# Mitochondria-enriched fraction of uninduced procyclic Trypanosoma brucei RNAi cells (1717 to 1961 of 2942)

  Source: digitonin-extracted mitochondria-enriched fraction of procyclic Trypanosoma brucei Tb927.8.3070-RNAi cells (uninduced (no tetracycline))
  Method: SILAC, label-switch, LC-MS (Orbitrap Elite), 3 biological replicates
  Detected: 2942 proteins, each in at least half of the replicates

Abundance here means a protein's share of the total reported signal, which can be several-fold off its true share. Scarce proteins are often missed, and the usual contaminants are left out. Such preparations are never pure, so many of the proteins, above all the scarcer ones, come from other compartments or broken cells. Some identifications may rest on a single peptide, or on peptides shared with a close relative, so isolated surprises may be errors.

  Tb927.6.1090 – proteasome regulatory ATPase subunit 3 (RPT3)  24 ppm
  Tb927.5.3820 – aspartate carbamoyltransferase, putative  24 ppm
  Tb927.7.880 – RNA-binding protein, putative (RPB25)  24 ppm
  Tb927.11.1800 – histone H1, putative  24 ppm, found in 2 of 3
  Tb927.10.15000 – hypothetical protein, conserved  24 ppm
  Tb927.6.1920 – hypothetical protein, conserved  24 ppm
  Tb927.7.4870 – hypothetical protein, conserved  24 ppm
  Tb927.2.2570 – hypothetical protein, conserved  24 ppm
  Tb927.11.11630 – hypothetical protein, conserved  24 ppm
  Tb927.11.11160 – phosphate transporter, putative  24 ppm
  Tb927.10.14700 – hypothetical protein, conserved  24 ppm
  Tb927.11.9600 – hypothetical protein, conserved  24 ppm
  Tb927.8.3960 – hypothetical protein, conserved  24 ppm
  Tb927.10.11250 – hypothetical protein, conserved  24 ppm
  Tb927.11.5990 – hypothetical protein, conserved  24 ppm
  Tb927.5.2320 – hypothetical protein, conserved  24 ppm
  Tb927.10.2900 – importin beta-1 subunit, putative  24 ppm
  Tb927.11.3060 – hypothetical protein, conserved  24 ppm
  Tb927.11.7270 – proteasome beta 3 subunit, putative (PSB3)  24 ppm
  Tb927.10.10400 – hypothetical protein, conserved  24 ppm
  Tb927.10.2800 – hypothetical protein, conserved  23 ppm
  Tb927.10.11080 – paraflagellar rod protein  23 ppm
  Tb927.2.3910 – beta-ketoacyl synthase family protein, putative  23 ppm, found in 2 of 3
  Tb927.5.1020 – disulfide isomerase, putative  23 ppm
  Tb927.6.2930 – hypothetical protein, conserved  23 ppm
  Tb927.4.1720 – nucleoside diphosphate kinase, putative  23 ppm
  Tb927.9.1700 – hypothetical protein, conserved  23 ppm
  Tb927.8.3160 – hypothetical protein, conserved  23 ppm
  Tb927.8.6820 – hypothetical protein, conserved  23 ppm
  Tb927.7.6610 – hypothetical protein, conserved  23 ppm
  Tb927.10.9560 – oxidoreductase, putative  23 ppm
  Tb927.10.15370 – RNA-binding protein RPC40, putative,DNA-directed RNA polymerase, alpha subunit, putative (RPC40)  23 ppm
  Tb927.9.7800 – hypothetical protein, conserved  23 ppm
  Tb927.11.8450 – hypothetical protein, conserved  23 ppm
  Tb927.11.14080 – cyclin 2,G1 cyclin (CYC2)  23 ppm
  Tb927.2.2430 – casein kinase II, alpha chain (CK2A2)  23 ppm
  Tb927.10.2940 – hypothetical protein, conserved  23 ppm
  TB927.1.4690 – arginine N-methyltransferase (PRMT1)  23 ppm
  Tb927.4.4050 – glycosomal transporter (GAT1) (GAT1)  23 ppm
  Tb927.11.7020 – proteasome alpha 7 subunit, putative (PSA4)  23 ppm
  Tb927.9.12290 – Peroxin 19  23 ppm
  Tb927.11.6710 – predicted tetratricopeptide repeat (TPR) protein  23 ppm
  Tb927.5.1000 – ubiquitin-conjugating enzyme E2, putative,ubiquitin carrier protein, putative,ubiquitin-protein ligase, putative  23 ppm
  Tb927.9.14180 – chaperone protein DNAj, putative  23 ppm
  Tb927.3.3550 – hypothetical protein, conserved  23 ppm
  Tb927.11.15420 – hypothetical protein, conserved  22 ppm
  Tb927.7.5520 – hypothetical protein, conserved  22 ppm
  Tb927.9.7150 – RNA pseudouridylate synthase protein, putative  22 ppm
  Tb927.8.3300 – hypothetical protein, conserved  22 ppm
  Tb927.5.1760 – hypothetical protein, conserved  22 ppm
  Tb927.10.13960 – flagellar protein PF20  22 ppm
  Tb927.11.13130 – membrane-bound acid phosphatase 1 precursor (MBAP1)  22 ppm
  Tb927.7.2740 – hypothetical protein, conserved  22 ppm
  Tb927.7.1310 – hypothetical protein, conserved  22 ppm
  Tb927.10.9140 – hypothetical protein, conserved  22 ppm
  Tb927.5.740 – hypothetical protein, conserved  22 ppm
  Tb927.9.10100 – hypothetical protein, conserved  22 ppm
  Tb927.9.4420 – hypothetical protein, conserved  22 ppm
  Tb927.6.1770 – kinesin, putative  22 ppm
  Tb927.9.4000 – unspecified product  22 ppm
  Tb927.11.970 – hypothetical protein, conserved  22 ppm
  Tb927.2.4850 – hypothetical protein, conserved  22 ppm
  Tb927.5.2530 – hypothetical protein, conserved  22 ppm
  Tb927.9.9420 – hypothetical protein, conserved  22 ppm
  Tb927.7.7330 – hypothetical protein, conserved  22 ppm
  Tb927.6.5030 – leucine-rich repeat protein (LRRP), putative  22 ppm
  Tb927.11.8790 – target SNARE, putative  22 ppm
  Tb927.3.1030 – RNA-binding protein (RPB28)  21 ppm
  Tb927.10.5080 – GPI transamidase component Tta2 (TTA2)  21 ppm
  Tb927.11.9150 – hypothetical protein, conserved  21 ppm
  Tb927.8.4940 – hypothetical protein, conserved  21 ppm
  Tb927.11.9750 – hypothetical protein, conserved  21 ppm
  TB927.1.2750 – Uncharacterized protein  21 ppm
  Tb927.11.1310 – NADH-cytochrome b5 reductase, putative (B5R)  21 ppm, found in 2 of 3
  Tb927.9.3670 – hypothetical protein, conserved  21 ppm
  Tb927.11.2770 – hypothetical protein, conserved  21 ppm
  Tb927.7.5260 – hypothetical protein, conserved  21 ppm
  Tb927.8.5220 – hypothetical protein, conserved  21 ppm
  Tb927.10.1260 – aspartyl-tRNA synthetase, putative  21 ppm
  Tb927.7.7320 – hypothetical protein, conserved  21 ppm
  Tb927.2.4580  21 ppm, found in 2 of 3
  Tb927.5.2270 – hypothetical protein, conserved  21 ppm
  Tb927.8.6960 – hypothetical protein, conserved  21 ppm
  Tb927.11.14590 – hypothetical protein, conserved  21 ppm
  Tb11.1370 – Uncharacterized protein  21 ppm
  Tb927.8.2670 – hypothetical protein, conserved  21 ppm
  Tb927.11.10880 – hypothetical protein, conserved  21 ppm
  Tb927.5.1120 – hypothetical protein, conserved  21 ppm, found in 2 of 3
  Tb927.10.13660 – hypothetical protein, conserved,hypothetical protein  21 ppm
  Tb927.10.8390 – hypothetical protein, conserved  21 ppm
  Tb06.3A7.960 – hypothetical protein  21 ppm
  Tb927.4.2310 – asparaginyl-tRNA synthetase, putative  21 ppm
  Tb927.8.7950 – hypothetical protein, conserved  21 ppm
  Tb927.7.600 – mitochondrial DNA ligase homolog, LIG k-beta  21 ppm
  Tb927.10.12050 – hypothetical protein, conserved  21 ppm
  Tb927.10.210 – GPI transamidase component GAA1 (TbGAA1)  21 ppm
  Tb927.11.2680 – hypothetical protein, conserved  21 ppm
  Tb927.7.3620 – tyrosyl-tRNA synthetase, putative  21 ppm
  Tb927.8.6380 – hypothetical protein, conserved  21 ppm
  Tb927.3.940 – hypothetical protein, conserved  21 ppm
  Tb927.11.10060 – Biotin--acetyl-CoA-carboxylase ligase, putative,biotin--protein ligase, putative  21 ppm
  Tb927.7.4710 – hypothetical protein, conserved  21 ppm
  Tb927.7.6280 – hypothetical protein, conserved  21 ppm
  Tb927.11.9220 – proteasome regulatory non-ATP-ase subunit 2 (RPN2)  20 ppm
  Tb927.9.13360 – ubiquitin-protein ligase, putative (upl3)  20 ppm, found in 2 of 3
  Tb927.9.5220 – hypothetical protein, conserved  20 ppm
  Tb927.7.4790 – proteasome beta 6 subunit,20S proteasome beta 6 subunit, putative (BETA6)  20 ppm
  Tb927.3.1020 – hypothetical protein, conserved  20 ppm
  Tb927.6.2630 – hypothetical protein, conserved  20 ppm
  Tb927.11.16630 – hypothetical protein, conserved  20 ppm
  Tb927.8.1960 – hypothetical protein, conserved  20 ppm
  Tb927.11.13580 – ubiquinone biosynthesis protein-like protein  20 ppm
  Tb927.5.2940 – stress-induced protein sti1, putative  20 ppm
  Tb927.1.1240 – cytidine triphosphate synthase, putative  20 ppm
  TAX-1 – Protein TAX-1  20 ppm
  Tb927.8.2310 – (H )-ATPase G subunit, putative  20 ppm
  Tb927.10.900 – hypothetical protein, conserved  20 ppm
  Tb927.6.4250 – hypothetical protein, conserved  20 ppm
  Tb927.11.2140 – hypothetical protein, conserved  20 ppm
  Tb927.5.4380 – kinetoplastid-specific phospho-protein phosphatase, putative  20 ppm
  Tb927.3.3590 – U3 small nucleolar ribonucleoprotein protein MPP10, putative  20 ppm
  Tb927.10.11350 – hypothetical protein, conserved  20 ppm
  Tb927.11.13890 – hypothetical protein, conserved  20 ppm
  Tb927.5.3210 – small ubiquitin-related modifier, putative (TbSUMO)  20 ppm
  Tb927.11.10430 – hypothetical protein, conserved  20 ppm
  Tb927.11.9830 – hypothetical protein, conserved  20 ppm
  TB927.1.990 – Enkurin domain-containing protein  20 ppm
  Tb927.7.3120 – small nuclear ribonucleoprotein SmD1,SmD-1 like small nuclear ribonucleoprotein (Sm-D1)  20 ppm
  Tb927.9.2670 – engulfment and cell motility domain 2, putative  20 ppm
  Tb927.10.15440 – hypothetical protein, conserved  20 ppm
  Tb927.10.14320 – hypothetical protein, conserved  20 ppm
  Tb927.9.3010 – hypothetical protein, conserved  20 ppm
  Tb927.10.8000 – hypothetical protein, conserved  20 ppm
  Tb927.7.320 – hypothetical protein, conserved (TbRBP8)  20 ppm
  Tb927.5.4150 – hypothetical protein, conserved  20 ppm
  Tb927.7.6900 – double-strand-break repair protein rad21 homolog, putative  20 ppm
  Tb927.11.2370 – hypothetical protein, conserved  20 ppm
  Tb927.8.2520 – acetyl-CoA synthetase, putative  20 ppm
  Tb927.11.2130 – proteasome regulatory non-ATP-ase subunit 3 (RPN3)  20 ppm
  Tb927.8.8200 – hypothetical protein, conserved  19 ppm
  TB927.1.2990 – PROP1-like PPR domain-containing protein  19 ppm
  Tb927.7.4140 – hypothetical protein, conserved  19 ppm
  Tb927.5.890 – oligosaccharyl transferase subunit, putative  19 ppm
  Tb927.7.2680 – zinc finger protein family member, putative (ZC3H22)  19 ppm
  Tb927.3.4950 – hypothetical protein, conserved  19 ppm
  Tb927.9.10230 – hypothetical protein, conserved  19 ppm, found in 2 of 3
  Tb927.8.6230 – hypothetical protein, conserved  19 ppm
  Tb927.11.7390 – hypothetical protein, conserved  19 ppm
  Tb927.5.2160 – hypothetical protein, conserved  19 ppm, found in 2 of 3
  Tb927.4.5340 – hypothetical protein, conserved  19 ppm
  Tb927.9.8380 – hypothetical protein, conserved  19 ppm
  Tb927.10.1950 – leucine-rich repeat protein (LRRP), putative  19 ppm
  Tb927.11.12210 – hypothetical protein, conserved  19 ppm
  Tb927.11.3120 – nucleolar GTP-binding protein 1 (NOG1)  19 ppm
  Tb927.6.3600 – hypothetical protein, conserved  19 ppm
  Tb927.7.1780 – Adenine phosphoribosyltransferase, putative  19 ppm
  Tb927.7.3510 – hypothetical protein, conserved  19 ppm
  Tb927.11.8270 – hypothetical protein, conserved  19 ppm
  Tb11.v5.0736 – hypothetical protein, conserved  19 ppm, found in 2 of 3
  Tb927.7.7010 – hypothetical protein, conserved  19 ppm
  Tb927.1.790 – Uncharacterized protein  19 ppm
  Tb927.10.8200 – hypothetical protein, conserved  19 ppm
  Tb927.8.3280 – hypothetical protein, conserved  19 ppm
  Tb927.11.10720 – hypothetical protein, conserved  19 ppm
  Tb927.3.2650 – cytochrome c oxidase copper chaperone, putative  19 ppm
  Tb927.6.3890 – replication factor C, subunit 2, putative  19 ppm
  Tb927.10.15590 – FKBP-type peptidyl-prolyl cis-trans isomerase, conserved,FKBP-type peptidylprolyl cis-trans isomerase, putative  19 ppm
  Tb927.4.2600 – hypothetical protein, conserved  18 ppm
  Tb927.2.6090 – 60S ribosomal protein L44,ribosomal protein L36a.e (RPL44)  18 ppm
  Tb927.2.470 – retrotransposon hot spot protein 4 (RHS4), putative  18 ppm
  Tb927.11.10620 – hypothetical protein, conserved  18 ppm
  Tb927.10.11370 – hypothetical protein, conserved  18 ppm
  Tb927.7.6350 – NADH-ubiquinone oxidoreductase, mitochondrial, putative  18 ppm
  Tb927.9.9670 – proteasome alpha 1 subunit, putative,20S proteasome subunit alpha-6, (putative) (TbPSA6)  18 ppm
  Tb927.7.820 – dynein arm light chain, axonemal, putative  18 ppm
  Tb927.7.6340 – hypothetical protein, conserved  18 ppm
  Tb927.7.2790 – hypothetical protein, conserved  18 ppm
  Tb927.11.4910 – predicted ankyrin repeat family protein  18 ppm
  Tb927.4.2230 – dolichyl-P-Man:GDP-Man1GlcNAc2-PP-dolichyl alpha-1,3-mannosyltransferase, putative  18 ppm
  Tb927.10.7350 – hypothetical protein, conserved  18 ppm
  Tb927.9.3350 – pseudouridylate synthase, putative  18 ppm
  Tb927.5.2820 – protein kinase, putative  18 ppm
  Tb927.7.2330 – hypothetical protein, conserved  18 ppm
  Tb927.6.4510 – hypothetical protein, conserved  18 ppm
  Tb927.7.5560 – glucosamine-fructose-6-phosphate aminotransferase, putative  18 ppm
  Tb927.10.9700 – predicted C2 domain protein  18 ppm
  Tb927.10.2960 – GTP-binding protein, putative,elongation factor, putative  18 ppm
  Tb927.3.2440 – serine/threonine-protein kinase, putative,protein kinase, putative  18 ppm
  Tb927.7.4420 – proteasome alpha 3 subunit, putative  18 ppm
  Tb927.10.12130 – hypothetical protein, conserved  18 ppm
  Tb927.7.5330 – hypothetical protein, conserved  18 ppm
  Tb927.10.13130 – UTP-glucose-1-phosphate uridylyltransferase  18 ppm
  Tb927.11.7920 – hypothetical protein, conserved  18 ppm
  Tb927.11.14210 – hypothetical protein, conserved  18 ppm
  Tb927.11.6130 – S-phase kinase-associated protein, putative,Skp1 family protein, putative,Cyclin A/CDK2-associated protein,Cyclin A/CDK2- associated protein  18 ppm
  Tb927.9.1400 – Monooxygenase, putative  18 ppm
  Tb927.10.10740 – hypothetical protein, conserved  18 ppm
  Tb927.11.15780 – hypothetical protein, conserved  18 ppm
  Tb927.9.5190 – proliferative cell nuclear antigen (PCNA), putative  18 ppm
  Tb927.10.1830 – syntaxin, putative  18 ppm
  Tb927.11.2250 – hypothetical protein, conserved  18 ppm
  Tb927.10.190 – 40S ribosomal protein S6, putative  18 ppm
  Tb927.10.15270 – methionine aminopeptidase, putative,metallo- peptidase, Clan MG, Family M24  18 ppm
  Tb927.9.12710 – hypothetical protein, conserved  18 ppm
  Tb927.11.8050 – hypothetical protein, conserved  17 ppm
  Tb927.11.13360 – AAA ATPase, putative  17 ppm
  Tb927.11.14960 – pumilio/PUF RNA binding protein 7, putative (PUF7)  17 ppm
  Tb927.4.2320 – hypothetical protein, conserved  17 ppm
  Tb927.7.330 – hypothetical protein  17 ppm
  Tb927.6.3680 – hypothetical protein, conserved  17 ppm
  Tb927.1.1380 – serine/threonine protein phosphatase 2A regulatory subunit, putative  17 ppm
  Tb927.9.3560 – hypothetical protein, conserved  17 ppm
  Tb927.5.530 – hypothetical protein, conserved  17 ppm
  Tb927.3.5130 – hypothetical protein, conserved  17 ppm
  Tb927.11.10590 – hypothetical protein, conserved  17 ppm
  Tb927.10.2370 – RNA-binding protein, putative (LA)  17 ppm
  Tb927.5.3300 – hypothetical protein, conserved  17 ppm
  Tb927.2.2210 – hypothetical protein, conserved  17 ppm
  Tb927.9.11230 – calmodulin-like protein, putative,EF hand containing protein  17 ppm, found in 2 of 3
  Tb927.11.14520 – Polypeptide deformylase 1  17 ppm, found in 2 of 3
  Tb927.6.610 – hypothetical protein, conserved  17 ppm, found in 2 of 3
  Tb927.8.2720 – hypothetical protein, conserved  17 ppm
  Tb927.9.11510 – hypothetical protein, conserved  17 ppm
  Tb927.9.2620 – hypothetical protein, conserved  17 ppm
  Tb927.2.1330 – retrotransposon hot spot protein (RHS, pseudogene), putative,retrotransposon hot spot protein 6 (RHS6), degenerate  17 ppm
  Tb927.11.3670 – hypothetical protein, conserved  17 ppm
  Tb927.7.1640 – ras-like small GTPase, putative (TbEAR)  17 ppm
  Tb927.10.11780 – hypothetical protein, conserved  17 ppm
  Tb927.8.2930 – mannosyl-oligosaccharide 1,2-alpha-mannosidase IB, putative  17 ppm
  Tb927.10.13600 – hypothetical protein, conserved,hypothetical protein  17 ppm
  Tb08.27P2.290 – variant surface glycoprotein (VSG, atypical), putative,BAC from homologous region on chr8  17 ppm
  Tb927.11.6070 – hypothetical protein, conserved  17 ppm
  Tb927.7.1430 – leucine-rich repeat protein (LRRP), putative  17 ppm
  Tb927.6.850 – ccr4-not transcription complex subunit 2  17 ppm
  Tb927.11.6100 – hypothetical protein, conserved  17 ppm
  Tb927.3.770 – hypothetical protein, conserved  17 ppm
  Tb927.9.14080 – vesicle-associated membrane protein, putative  17 ppm
  Tb927.11.16880 – leucine-rich repeat protein (LRRP), putative  17 ppm
  Tb927.3.820 – hypothetical protein, conserved  17 ppm
  Tb927.8.2640 – ubiquitin-activating enzyme E1, putative (UBA1)  17 ppm
  Tb927.10.3020 – hypothetical protein, conserved  17 ppm
  Tb927.10.6170 – hypothetical protein, conserved  17 ppm
  Tb11.1790 – retrotransposon hot spot protein (RHS, pseudogene), putative  17 ppm, found in 2 of 3
  Tb927.6.2060 – histidyl-tRNA synthetase  17 ppm
  Tb927.10.5820 – predicted RanGDP binding protein  17 ppm